## Mus musculus Champ1 (Chromosome alignment-maintaining phosphoprotein 1)

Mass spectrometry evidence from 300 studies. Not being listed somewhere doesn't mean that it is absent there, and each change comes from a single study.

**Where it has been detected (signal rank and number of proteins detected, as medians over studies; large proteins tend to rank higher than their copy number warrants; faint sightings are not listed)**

embryo head  rank 850 of 7400 (1 study)
MH22a cells  rank 860 of 6300 (1 study)
KP-1 cells  rank 660 of 3600 (1 study)
ML-1 cells  rank 1000 of 7000 (1 study)
CLU177 cells  rank 800 of 4100 (1 study)
pancreatic cancer cells  rank 1100 of 7100 (1 study)
KPK cells  rank 810 of 3700 (1 study)
orthotopic ovarian tumor  rank 410 of 930 (1 study)
inhibitory forebrain neurons  rank 920 of 3800 (1 study)
posterior presomitic mesoderm  rank 1400 of 7400 (1 study)
cortical neurons (Mus musculus with West Nile virus)  rank 1200 of 4800 (1 study)
spermatogonia  rank 1300 of 5900 (2 studies, 790 to 1900)
MIN6 cells  rank 1600 of 8300 (1 study)
anterior presomitic mesoderm  rank 1600 of 7500 (1 study)
somites  rank 1600 of 7500 (1 study)
neocortex  rank 1400 of 5100 (1 study)
blood progenitor cells  rank 1900 of 8300 (1 study)
B cells  rank 1700 of 6800 (2 studies, 710 to 2700)
hepatoma cells  rank 1900 of 8600 (1 study)
preCFU-E bone marrow progenitors  rank 1400 of 4400 (1 study)
ovary  rank 1700 of 6900 (2 studies, 1100 to 2300)
E0771 cells  rank 1600 of 6000 (1 study)
preMegE bone marrow progenitors  rank 1400 of 4200 (1 study)
activated B cells  rank 1900 of 7800 (2 studies, 1600 to 2100)
cortical GFP-negative cells  rank 1500 of 4700 (1 study)
B16-F10 cells  rank 1900 of 7400 (1 study)
forebrain excitatory neurons  rank 1500 of 4700 (1 study)
MEF cells  rank 1600 of 5100 (1 study)
retinal progenitor cells  rank 1500 of 4700 (1 study)
microglia  rank 1800 of 6300 (7 studies, 1200 to 4900)
spleen B cells  rank 1700 of 5900 (2 studies, 1500 to 2000)
mIMCD-3 cells  rank 1700 of 5100 (2 studies, 1600 to 1700)
MutuDC cells  rank 1900 of 6400 (1 study)
NSC-34 cells  rank 2000 of 6300 (1 study)
naive CD8+ T cells  rank 1700 of 4700 (2 studies, 680 to 2800)
pancreatic epithelial cells  rank 1800 of 5400 (1 study)
pluripotent stem cells  rank 2100 of 7000 (1 study)
cortico-hippocampal neurons  rank 1600 of 4000 (1 study)
gastruloids  rank 1800 of 5000 (1 study)
LLC cells  rank 1900 of 5500 (1 study)
lymph node T cells  rank 2100 of 7000 (1 study)
thymus  rank 2300 of 7900 (2 studies, 1900 to 2600)
embryonic stem cells  rank 1800 of 5100 (22 studies, middle half 1500 to 2100)
podocytes  rank 2300 of 7400 (1 study)
Neuro-2a cells  rank 2300 of 6900 (3 studies, 1600 to 2800)
embryonic cerebral cortex  rank 2100 of 6200 (2 studies, 1500 to 2800)
CGR8 cells  rank 2100 of 6000 (1 study)
neural retina  rank 2200 of 6200 (2 studies, 1900 to 2500)
head  rank 2100 of 5800 (1 study)
lung tumor  rank 1900 of 4400 (1 study)
activated splenocytes  rank 2000 of 5000 (1 study)
embryo  rank 2100 of 5700 (1 study)
glomeruli  rank 2800 of 9700 (1 study)
muscle stem cells  rank 2200 of 5900 (2 studies, 2000 to 2400)
NIH-3T3 cells  rank 2400 of 6800 (3 studies, 2200 to 3300)
neuroblastoma tumor  rank 2700 of 8200 (2 studies, 2500 to 2800)
lung adenocarcinoma cells  rank 2200 of 5500 (1 study)
activated CD4+ T cells  rank 2000 of 4600 (2 studies, 1500 to 2500)
cortical neurons  rank 2200 of 5800 (6 studies, 1100 to 3300)
neural stem cells  rank 1900 of 4000 (3 studies, 1800 to 2700)
CD4+ T cells  rank 2600 of 7100 (7 studies, 1700 to 4300)
BMA3.1A7 cells  rank 2300 of 5500 (1 study)
testis  rank 2900 of 8400 (3 studies, 2000 to 5700)
naive CD4+ T cells  rank 2100 of 4500 (1 study)
spinal cord stem cell cultures  rank 2300 of 4900 (1 study)
striatum  rank 2800 of 7700 (2 studies, 2400 to 3300)
fibroblasts  rank 2600 of 6400 (2 studies)
embryonic fibroblasts  rank 2600 of 6500 (16 studies, middle half 2000 to 3300)
astrocytes  rank 2700 of 6800 (2 studies, 2300 to 3100)
kidney medullary cells  rank 2100 of 4200 (1 study)
iKras PDAC cells  rank 2400 of 5100 (1 study)
dentate gyrus granule cell layer  rank 2100 of 3700 (1 study)
Ba/F3 cells  rank 2500 of 5300 (2 studies, 2000 to 3000)
brain endothelial cells  rank 2700 of 6400 (2 studies, 2100 to 3300)
B16 cells  rank 2600 of 5600 (1 study)
retina  rank 2600 of 5800 (7 studies, 630 to 5000)
intestinal crypts  rank 2100 of 3800 (2 studies, 2100 to 2200)
colon epithelium (Mus musculus with Citrobacter rodentium)  rank 2800 of 6300 (1 study)
T cells  rank 2700 of 6100 (3 studies, 880 to 3700)
mini-oocytes  rank 2700 of 6000 (1 study)
spleen T cells  rank 2000 of 3300 (1 study)
BV-2 cells  rank 2800 of 6200 (3 studies, 2700 to 4100)
immortalized bone marrow-derived macrophages  rank 2600 of 5100 (3 studies, 1900 to 2600)
CD8+ T cells  rank 3000 of 6800 (10 studies, middle half 2400 to 3400)
natural killer cells  rank 2500 of 4600 (1 study)
tenocytes  rank 2900 of 6200 (1 study)
mast cells  rank 3000 of 6600 (1 study)
Pfa1 cells  rank 2400 of 4100 (1 study)
bone marrow-derived macrophages  rank 3300 of 7800 (3 studies, 2400 to 4300)
GT1-7 cells  rank 2400 of 4200 (1 study)
bone marrow pro/pre-B cells  rank 2400 of 4200 (1 study)
hippocampus  rank 3100 of 6600 (6 studies, 1800 to 4200)
primary neurons  rank 3700 of 9200 (1 study)
Th2 cells  rank 3200 of 7200 (2 studies, 3200 to 3300)
lung fibroblasts  rank 3200 of 7100 (1 study)
glomerulus  rank 3100 of 6300 (3 studies, 3000 to 3900)
colon  rank 3800 of 9400 (2 studies, 2900 to 4700)
heart  rank 2600 of 4500 (2 studies, 2500 to 2700)
Th17 cells  rank 3000 of 6000 (1 study)
lens  rank 2200 of 3200 (1 study)
N9 microglia  rank 3100 of 6300 (1 study)
brain  rank 3400 of 7500 (10 studies, middle half 3000 to 4400)
cardiac outflow tract  rank 3100 of 6200 (1 study)
AML cells  rank 3000 of 5600 (1 study)
marginal zone B cells  rank 2800 of 4900 (1 study)
splenic marginal zone B cells  rank 2800 of 4900 (1 study)
IMG microglial cells  rank 3500 of 7700 (2 studies, 3300 to 3700)
RAW264.7 cells  rank 2900 of 5300 (3 studies, 2600 to 3000)
J774A.1 cells  rank 3100 of 5900 (1 study)
cerebral cortex  rank 3400 of 6600 (5 studies, 2000 to 4300)
spleen  rank 3700 of 7800 (8 studies, middle half 3200 to 4900)
C2C12 cells  rank 3300 of 6100 (2 studies, 2600 to 4100)
cortical astrocytes  rank 3500 of 6500 (1 study)
hippocampal neurons  rank 3700 of 7300 (2 studies, 2700 to 4600)
bone marrow monocytes  rank 2800 of 4200 (1 study)
cerebellum  rank 3500 of 6600 (5 studies, 2400 to 4500)
small cell lung cancer cells  rank 3300 of 5700 (1 study)
forebrain  rank 3800 of 7600 (1 study)
T-cell blasts  rank 2800 of 4100 (1 study)
cytotoxic T cells  rank 3600 of 6700 (4 studies, 3100 to 3700)
primary myoblasts  rank 3100 of 5000 (2 studies, 2400 to 3900)
large intestine  rank 3800 of 7300 (1 study)
lung  rank 3700 of 7000 (7 studies, 2700 to 5200)
colon epithelial cells  rank 3900 of 7300 (2 studies, 3900 to 4000)
Hoxb8 progenitor cells  rank 3200 of 4800 (1 study)
immortalized macrophages  rank 3300 of 4900 (1 study)
brown adipose tissue  rank 3200 of 4700 (1 study)
LM3 cells  rank 3500 of 5800 (1 study)
peritoneal mast cells  rank 3200 of 4700 (1 study)
kidney  rank 4100 of 7700 (6 studies, 2900 to 5100)
liver  rank 4000 of 7200 (8 studies, middle half 3600 to 4600)
pancreatic islets  rank 4400 of 8400 (3 studies, 3200 to 5600)
spinal cord neural stem cells  rank 3500 of 5400 (1 study)
spermatocytes  rank 4000 of 7000 (1 study)
liver sinusoidal endothelial cells  rank 3900 of 6500 (1 study)
hepatocytes  rank 4100 of 7100 (2 studies, 3600 to 4600)
kidney glomerulus  rank 4600 of 8800 (1 study)
gonadal adipose tissue  rank 3900 of 6400 (1 study)
stomach  rank 4400 of 7700 (2 studies, 3900 to 4900)
thalamus  rank 4700 of 8800 (1 study)
round spermatids  rank 4200 of 7000 (1 study)
bone marrow inflammatory monocytes  rank 4200 of 6700 (1 study)
pelvis  rank 4000 of 6100 (1 study)
femur  rank 4100 of 6200 (1 study)
subcutaneous white adipose tissue  rank 4100 of 6100 (1 study)
prefrontal cortex  rank 4200 of 6400 (1 study)
forearm bone  rank 4300 of 6400 (1 study)
hematopoietic progenitor cells  rank 4400 of 6600 (1 study)
diaphragm  rank 4300 of 6100 (1 study)
Hepa 1-6 cells  rank 4900 of 7800 (1 study)
bone marrow  rank 4900 of 7600 (2 studies, 4000 to 5800)
kidney tubules  rank 4600 of 6600 (1 study)
dorsal root ganglion  rank 5600 of 8800 (2 studies, 5100 to 6100)
spinal cord macrophages  rank 5600 of 8400 (1 study)

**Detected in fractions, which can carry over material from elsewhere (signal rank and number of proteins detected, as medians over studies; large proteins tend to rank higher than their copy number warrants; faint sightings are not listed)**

forebrain excitatory neurons, nucleus  rank 200 of 2100 (1 study)
embryonic stem cells, nucleus  rank 440 of 4900 (2 studies, 140 to 750)
brain, pericentric heterochromatin  rank 420 of 2800 (1 study)
pluripotent stem cells, chromatin  rank 680 of 5600 (1 study)
early differentiated embryonic stem cells, chromatin  rank 610 of 4200 (1 study)
embryonic stem cells, chromatin  rank 620 of 3500 (5 studies, 360 to 830)
embryonic stem cells, mitotic chromosomes  rank 610 of 3100 (1 study)
C2C12 cells, nucleus  rank 890 of 5800 (1 study)
epiblast stem cells, chromatin  rank 780 of 4000 (1 study)
embryonic stem cells, nuclear extract  rank 700 of 3200 (2 studies, 650 to 760)
brain, nucleus  rank 700 of 3100 (1 study)

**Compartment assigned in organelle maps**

nucleus, non-chromatin  E14TG2a cells
nucleus, including nuclear pore complex  cortical neurons
nuclear pore complex/nuclear  primary neurons
nucleus  liver

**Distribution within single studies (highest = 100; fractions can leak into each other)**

brain pericentric heterochromatin 100, brain nucleus 38, liver nucleus 10, liver pericentric heterochromatin 10
microglia 100, BV-2 cells 35, cultured microglia 13
brain 100, lung 95, spleen 77, large intestine 63, down to skeletal muscle 46
fractions of neural stem cells: nucleus 100, whole 33, cytosol 5
olfactory bulb 100, cerebellum 95, septum 53, frontal cortex 51, down to tectum 44

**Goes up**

8-cell embryo vs 4-cell embryo — mouse oocytes and preimplantation embryos — quantified only in 8-cell (n=3)
activated vs naive — primary B cells from mouse lymph nodes — 2.1× (n=3)
Pex2 knockout vs control — cerebral cortex of 10-day-old mice — 2× (n=5)
DSS colitis day 10 vs healthy — decellularized extracellular matrix of colon from mice — 1.6× (n=5)
CYLD-deficient vs wild-type, day 4 of reprogramming — mouse embryonic fibroblasts and early iPSC colonies during reprogramming with Yamanaka factors — 1.6× (n=3)
LPS (6 h) vs untreated — immortalized mouse macrophages (wild type) — 2× (n=3)
LPS (24 h) vs untreated — immortalized mouse macrophages (wild type) — 1.7× (n=3)
round spermatids vs late diplotene spermatocytes — sorted male germ cells from mouse testis — 1.6× (n=3)
early pachytene vs zygotene spermatocytes — sorted male germ cells from mouse testis — 2× (n=3)
Mov10l1 conditional knockout vs littermate control — testes of adult mice — 5.8× (n=5)

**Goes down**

Compound 27 Elovl1 inhibitor (7 days) vs vehicle — membrane fraction of bone marrow cells from INR leukemic mice co-cultured with bone marrow endothelial cells — 2.5× (n=3)
4 weeks vs 1 week of age — brain of C57BL/6J mice — 2.2× (n=9)
Atg16l1 knockout (tamoxifen) vs wild type (ethanol) — primary cortico-hippocampal neurons from Atg16l1flox:CAG-CreTmx mice cultured in vitro — 1.8× (n=3)
differentiated enterocyte-like state (Wnt inhibition with IWP-2) vs crypt-like state (Wnt stimulation with CHIR99021) — mini-gut organoids grown from mouse Lgr5+ intestinal stem cells in Matrigel — 3.3× (n=3)
differentiated (Wnt inhibition, IWP-2) vs crypt-like (Wnt stimulation, CHIR99021) — mini-gut organoids grown in Matrigel from mouse Lgr5+ intestinal stem cells — 2.2× (n=3)
4 weeks vs 1 week of age — kidney of C57BL/6J mice — 3× (n=10)
4 weeks vs 1 week of age — liver of C57BL/6J mice — 1.9× (n=10)
IL-4 and IL-33 vs untreated — cultured primary mouse mast cells — 1.6× (n=4)
IgE, IL-4 and IL-33 vs untreated — cultured primary mouse mast cells — 1.9× (n=4)
postnatal day 5 vs day 2 — oocytes isolated from mouse ovaries — 3× (n=6)

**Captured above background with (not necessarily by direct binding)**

HA-IKZF1 wild-type pull-down vs control cells pull-down — anti-HA pull-downs from mouse B3 pre-B cells — 43× (n=3)
MECP2 BioID pull-down vs luciferase BioID control — BioID streptavidin pull-downs from cultured mouse cortical neurons — 3.8× (n=3)
CBX1 reader-BASU pull-down vs nuclear BASU alone — streptavidin pull-downs of nuclear lysates from mouse embryonic stem cells expressing BASU-tagged constructs — 2.3× (n=4)
BirA*-LSD1 pull-down vs BirA*-NLS, before retinoic acid — streptavidin pull-downs from mouse embryonic stem cells stably expressing BirA* fusion proteins — 4.4× (n=4)
BirA*-LSD1 pull-down vs BirA*-NLS, retinoic acid for 24 h — streptavidin pull-downs from mouse embryonic stem cells stably expressing BirA* fusion proteins — 2.9× (n=4)
BirA*-LSD1 pull-down vs BirA*-NLS, retinoic acid for 66 h — streptavidin pull-downs from mouse embryonic stem cells stably expressing BirA* fusion proteins — 3.6× (n=4)
H3K9me3-targeted ProtA-Turbo vs IgG-targeted control, in Suv39h wild-type cells — streptavidin pull-downs after antibody-targeted ProtA-Turbo biotinylation in mouse embryonic stem cells — 3.1× (n=2)
H3K9me3-targeted ProtA-Turbo vs IgG-targeted control, in Suv39h1/2 double knockout cells — streptavidin pull-downs after antibody-targeted ProtA-Turbo biotinylation in mouse embryonic stem cells — 3.6× (n=3)
full-length ZFP57-TurboID pull-down vs TurboID alone — streptavidin pull-downs of biotinylated proteins from nuclei of mouse embryonic stem cells — 2× (n=4)
BMAL1 pull-down vs IgG control, with benzonase — benzonase-treated chromatin immunoprecipitates from formaldehyde-crosslinked liver of C57BL/6N mice — quantified only in BMAL1 (n=4)
FLAG-Trnp1 pull-down vs untagged Trnp1 control — anti-FLAG pull-downs from nuclear extracts of mouse P19 cells expressing Trnp1 — 2.1× (n=3)
KLF5 antibody pull-down vs IgG control — anti-KLF5 and control IgG immunoprecipitations from mouse trophoblast stem cells — quantified only in TSC KLF5 (n=3)

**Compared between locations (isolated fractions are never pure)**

isolated brain endothelial cells vs full brain tissue — Mus musculus — 2.7× higher (n=4)
cerebellum vs frontal cortex — Mus musculus — 1.8× higher (n=8)
dentate gyrus granule cells vs CA pyramidal cells — Mus musculus — 3.1× higher (n=2)
nuclear extract vs cytosolic fraction — fractions of E14 mouse embryonic stem cells — quantified only in Nuclear extract (n=2)
kidney vs brain — Mus musculus — 1.4× lower (n=2)
kidney vs liver, ZT10 — Mus musculus nuclear extract — 1.7× higher (n=3)
liver vs brain — Mus musculus — 1.5× lower (n=2)
nucleus vs whole cell input — mouse neural stem cells — 3× higher (n=4)
nucleus vs cytosol — mouse neural stem cells — 18× higher (n=4)
outer nuclear layer vs photoreceptor segments, in control mice — Mus musculus — 1.8× higher (n=6)

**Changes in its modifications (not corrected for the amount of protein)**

S105 phosphorylation (Q8K327): JAK2 V617F vs wild-type JAK2, both untreated — mouse Ba/F3 pro-B cells expressing JAK2 — quantified only in V617F untreated (n=4)
S108 phosphorylation (Q8K327): JAK2 V617F vs wild-type JAK2, both untreated — mouse Ba/F3 pro-B cells expressing JAK2 — 6.3× lower (n=4)
S108 phosphorylation (Q8K327): EPO vs untreated, wild-type JAK2 — mouse Ba/F3 pro-B cells expressing JAK2 — 4.2× lower (n=4)
S108 phosphorylation (Q8K327): ruxolitinib and EPO vs EPO alone, wild-type JAK2 — mouse Ba/F3 pro-B cells expressing JAK2 — 2.8× higher (n=4)
S110 phosphorylation (Q8K327): EPO vs untreated, wild-type JAK2 — mouse Ba/F3 pro-B cells expressing JAK2 — 2.4× higher (n=4)
S110 phosphorylation (Q8K327): quizartinib (24 h) vs untreated — mouse Ba/F3 cells expressing FLT3-ITD with the insertion in the tyrosine kinase domain — 3× higher (n=4)
S204 phosphorylation (Q8K327): quizartinib (24 h) vs untreated — mouse Ba/F3 cells expressing FLT3-ITD with the insertion in the juxtamembrane domain — 1.6× higher (n=4)
S265 phosphorylation (A0A140T8S5): 32 °C vs 37 °C, both in 350 mOsm/l medium — quiescent primary lung fibroblasts from mice, grown to confluence in culture — 1.9× lower (n=2)
S272 phosphorylation (Q8K327): 72 h of epiblast-like cell induction vs untreated — mouse embryonic stem cells (E14TG2a) differentiated towards epiblast-like cells — quantified only in 72 h (n=4)
S272 phosphorylation (A0A140T8S5): 32 °C vs 37 °C, both in 350 mOsm/l medium — quiescent primary lung fibroblasts from mice, grown to confluence in culture — 1.5× lower (n=2)
S276 phosphorylation (Q8K327): HBSS starvation (1 h) vs fed DMEM, in ULK1-re-expressing cells — ULK1/ULK2 double knockout mouse embryonic fibroblasts — 3.1× lower (n=5)
S276 phosphorylation (Q8K327): 72 h of epiblast-like cell induction vs untreated — mouse embryonic stem cells (E14TG2a) differentiated towards epiblast-like cells — quantified only in 72 h (n=4)
S288 phosphorylation (A0A140T8S5): 32 °C vs 37 °C, both in 350 mOsm/l medium — quiescent primary lung fibroblasts from mice, grown to confluence in culture — 1.5× lower (n=2)
S298 phosphorylation (Q8K327): BVD-523 vs no inhibitor, Erk1 R84S, day 3 — mouse NIH3T3 cell clones stably expressing human Erk1 — 3.1× lower (n=3)
S309 phosphorylation (Q8K327): insulin (100 nM, 10 min) vs no insulin, in control cells — mouse 3T3-L1 adipocytes differentiated in culture — 1.8× higher (n=6)
S309 phosphorylation (Q8K327): insulin (100 nM, 10 min) vs no insulin, in dexamethasone-treated cells — mouse 3T3-L1 adipocytes differentiated in culture — 2.4× higher (n=4)
S309 phosphorylation (Q8K327): insulin (100 nM, 10 min) vs no insulin, in MPQ-treated cells — mouse 3T3-L1 adipocytes differentiated in culture — 1.9× higher (n=4)
S309 phosphorylation (Q8K327): chronic insulin vs untreated, both insulin-stimulated — mouse 3T3-L1 adipocytes differentiated in culture — 1.6× lower (n=4)
S309 phosphorylation (Q8K327): JAK2 V617F vs wild-type JAK2, both untreated — mouse Ba/F3 pro-B cells expressing JAK2 — 2× lower (n=4)
S309 phosphorylation (Q8K327): EPO vs untreated, wild-type JAK2 — mouse Ba/F3 pro-B cells expressing JAK2 — 2× lower (n=4)
S309 phosphorylation (Q8K327): Ybx1 shRNA knockdown vs non-targeting shRNA — mouse Ba/F3 pro-B cells expressing JAK2 V617F — 1.5× lower (n=4)
S316 phosphorylation (Q8K327): HBSS starvation (1 h) vs fed DMEM, in ULK1-re-expressing cells — ULK1/ULK2 double knockout mouse embryonic fibroblasts — 1.6× lower (n=5)
S316 phosphorylation (A0A140T8S5): etoposide (0.5 µM, 4 h) vs untreated — mouse embryonic stem cells grown in SILAC medium — 1.8× lower (n=2)
S334 phosphorylation (Q8K327): HBSS starvation (1 h) vs fed DMEM, in ULK1-re-expressing cells — ULK1/ULK2 double knockout mouse embryonic fibroblasts — 1.7× lower (n=5)
S345 phosphorylation (Q8K327): HBSS starvation (1 h) vs fed DMEM, in ULK1-re-expressing cells — ULK1/ULK2 double knockout mouse embryonic fibroblasts — 2.1× lower (n=5)
S375 phosphorylation (Q8K327): HBSS starvation (1 h) vs fed DMEM, in ULK1-re-expressing cells — ULK1/ULK2 double knockout mouse embryonic fibroblasts — 1.9× lower (n=5)
S394 phosphorylation (Q8K327): HBSS starvation (1 h) vs fed DMEM, in ULK1-re-expressing cells — ULK1/ULK2 double knockout mouse embryonic fibroblasts — 2.1× lower (n=5)
S394 phosphorylation (Q8K327): day 3 vs day 1 after plating, wild-type Erk1 — mouse NIH3T3 cell clones stably expressing human Erk1 — 2.2× lower (n=3)
S394 phosphorylation (Q8K327): day 3 vs day 1 after plating, Erk1 R84H — mouse NIH3T3 cell clones stably expressing human Erk1 — 1.8× lower (n=3)
S394 phosphorylation (Q8K327): day 3 vs day 1 after plating, Erk1 R84S — mouse NIH3T3 cell clones stably expressing human Erk1 — 2.2× lower (n=3)
S405 phosphorylation (Q8K327): insulin stimulation vs no insulin, both untreated — 3T3-L1 adipocytes differentiated in culture from fibroblasts — quantified only in control insulin (n=4)
S405 phosphorylation (Q8K327): ruxolitinib and EPO vs EPO alone, wild-type JAK2 — mouse Ba/F3 pro-B cells expressing JAK2 — 2.2× lower (n=4)
S405 phosphorylation (Q8K327): HBSS starvation (1 h) vs fed DMEM, in ULK1-re-expressing cells — ULK1/ULK2 double knockout mouse embryonic fibroblasts — 1.7× lower (n=5)
S405 phosphorylation (A0A140T8S5): 32 °C vs 37 °C, both in 350 mOsm/l medium — quiescent primary lung fibroblasts from mice, grown to confluence in culture — 1.4× lower (n=2)
S405 phosphorylation (Q8K327): day 3 vs day 1 after plating, wild-type Erk1 — mouse NIH3T3 cell clones stably expressing human Erk1 — 2.1× lower (n=3)
S421 phosphorylation (Q8K327): high KCl (56 mM, 5 min) vs low KCl (5.6 mM, 5 min) — cultured hippocampal neurons from mouse embryos (DIV21) — 1.5× higher (n=4)
S421 phosphorylation (Q8K327): pilocarpine-induced status epilepticus vs mock treatment, both 4 h after, diazepam given to both — hippocampus of adult male C57BL/6N mice — 2.1× higher (n=4)
S425 phosphorylation (Q8K327): HBSS starvation (1 h) vs fed DMEM, in ULK1-re-expressing cells — ULK1/ULK2 double knockout mouse embryonic fibroblasts — 2.3× lower (n=5)
S441 phosphorylation (Q8K327): day 3 vs day 1 after plating, wild-type Erk1 — mouse NIH3T3 cell clones stably expressing human Erk1 — 2.1× lower (n=3)
S451 phosphorylation (UID75000): 1 Gy X-rays vs unirradiated, 5 min after irradiation — mouse IB10 embryonic stem cells — 1.6× higher (n=6)
S451 phosphorylation (UID75000): 0.1 Gy X-rays vs unirradiated, 0.5 h after irradiation — mouse IB10 embryonic stem cells — 1.8× higher (n=6)
S497 phosphorylation (Q8K327): JAK2 V617F vs wild-type JAK2, both untreated — mouse Ba/F3 pro-B cells expressing JAK2 — 3.1× lower (n=4)
S497 phosphorylation (Q8K327): 4OHT induction of cRAF-ErT2 (2 h) vs non-induced, both with DMSO — Erk1-knockout, Erk2-null mouse embryonic stem cells expressing analogue-sensitive Erk2 Q103A and inducible cRAF-ErT2 — 1.6× lower (n=3)
S497 phosphorylation (Q8K327): pilocarpine-induced status epilepticus vs mock treatment, both 4 h after, diazepam given to both — hippocampus of adult male C57BL/6N mice — 1.8× higher (n=4)
S532 phosphorylation (Q8K327): BCNU and auranofin (2 h) vs untreated, both without insulin — 3T3-L1 adipocytes differentiated in culture from fibroblasts — 1.9× higher (n=4)
S532 phosphorylation (Q8K327): BCNU and auranofin (2 h) vs untreated, both stimulated with insulin — 3T3-L1 adipocytes differentiated in culture from fibroblasts — 1.6× higher (n=4)
S532 phosphorylation (Q8K327): insulin stimulation vs no insulin, both untreated — 3T3-L1 adipocytes differentiated in culture from fibroblasts — 2.4× higher (n=4)
S532 phosphorylation (Q8K327): insulin (100 nM, 10 min) vs no insulin, in control cells — mouse 3T3-L1 adipocytes differentiated in culture — 3.3× higher (n=6)
S532 phosphorylation (Q8K327): insulin (100 nM, 10 min) vs no insulin, in dexamethasone-treated cells — mouse 3T3-L1 adipocytes differentiated in culture — 4.7× higher (n=4)
S532 phosphorylation (Q8K327): insulin (100 nM, 10 min) vs no insulin, in TNF-treated cells — mouse 3T3-L1 adipocytes differentiated in culture — 1.8× higher (n=4)
S532 phosphorylation (Q8K327): insulin (100 nM, 10 min) vs no insulin, in MPQ-treated cells — mouse 3T3-L1 adipocytes differentiated in culture — 3.4× higher (n=4); this study has 3 more such comparisons
S532 phosphorylation (Q8K327): JAK2 V617F vs wild-type JAK2, both untreated — mouse Ba/F3 pro-B cells expressing JAK2 — 2.7× lower (n=4)
S532 phosphorylation (Q8K327): ruxolitinib and EPO vs EPO alone, wild-type JAK2 — mouse Ba/F3 pro-B cells expressing JAK2 — 2× lower (n=4)
S532 phosphorylation (Q8K327): pilocarpine-induced status epilepticus vs mock treatment, both 4 h after, diazepam given to both — hippocampus of adult male C57BL/6N mice — 1.7× higher (n=4)
S532 phosphorylation (A0A140T8S5): 32 °C vs 37 °C, both in 350 mOsm/l medium — quiescent primary lung fibroblasts from mice, grown to confluence in culture — 1.8× lower (n=2)
S532 phosphorylation (Q8K327): day 3 vs day 1 after plating, Erk1 R84H — mouse NIH3T3 cell clones stably expressing human Erk1 — 7.3× lower (n=3)
S532 phosphorylation (Q8K327): BVD-523 vs no inhibitor, Erk1 R84S, day 3 — mouse NIH3T3 cell clones stably expressing human Erk1 — 4.6× lower (n=3)
S603 phosphorylation (Q8K327): ruxolitinib and EPO vs EPO alone, wild-type JAK2 — mouse Ba/F3 pro-B cells expressing JAK2 — 1.6× lower (n=4)
S603 phosphorylation (Q8K327): MEK inhibitor vs DMSO — mouse Ba/F3 pro-B cells expressing JAK2 V617F — 2× higher (n=4)
S603 phosphorylation (Q8K327): quizartinib (24 h) vs untreated — mouse Ba/F3 cells expressing FLT3-ITD with the insertion in the juxtamembrane domain — 2× lower (n=4)
S603 phosphorylation (Q8K327): HBSS starvation (1 h) vs fed DMEM, in ULK1-re-expressing cells — ULK1/ULK2 double knockout mouse embryonic fibroblasts — 1.6× lower (n=5)
S603 phosphorylation (Q8K327): day 3 vs day 1 after plating, wild-type Erk1 — mouse NIH3T3 cell clones stably expressing human Erk1 — 2.3× lower (n=3)
S603 phosphorylation (Q8K327): day 3 vs day 1 after plating, Erk1 R84H — mouse NIH3T3 cell clones stably expressing human Erk1 — 3.4× lower (n=3)
S617 phosphorylation (Q8K327): JAK2 V617F vs wild-type JAK2, both untreated — mouse Ba/F3 pro-B cells expressing JAK2 — 3× higher (n=4)
S617 phosphorylation (Q8K327): EPO vs untreated, wild-type JAK2 — mouse Ba/F3 pro-B cells expressing JAK2 — 2.4× higher (n=4)
S617 phosphorylation (Q8K327): quizartinib (24 h) vs untreated — mouse Ba/F3 cells expressing FLT3-ITD with the insertion in the juxtamembrane domain — 1.9× lower (n=4)
S617 phosphorylation (A0A140T8S5): 32 °C vs 37 °C, both in 350 mOsm/l medium — quiescent primary lung fibroblasts from mice, grown to confluence in culture — 1.3× lower (n=2)
S622 phosphorylation (Q8K327): JAK2 V617F vs wild-type JAK2, both untreated — mouse Ba/F3 pro-B cells expressing JAK2 — 2.2× higher (n=4)
S779 phosphorylation (Q8K327): high KCl (56 mM, 5 min) vs low KCl (5.6 mM, 5 min) — cultured hippocampal neurons from mouse embryos (DIV21) — 2× higher (n=4)
S779 phosphorylation (Q8K327): pilocarpine-induced status epilepticus vs mock treatment, both 4 h after, diazepam given to both — hippocampus of adult male C57BL/6N mice — 1.4× lower (n=4)
T593 phosphorylation (Q8K327): day 3 vs day 1 after plating, Erk1 R84H — mouse NIH3T3 cell clones stably expressing human Erk1 — 6× lower (n=3)
T593 phosphorylation (Q8K327): BVD-523 vs no inhibitor, Erk1 R84S, day 3 — mouse NIH3T3 cell clones stably expressing human Erk1 — 2.5× lower (n=3)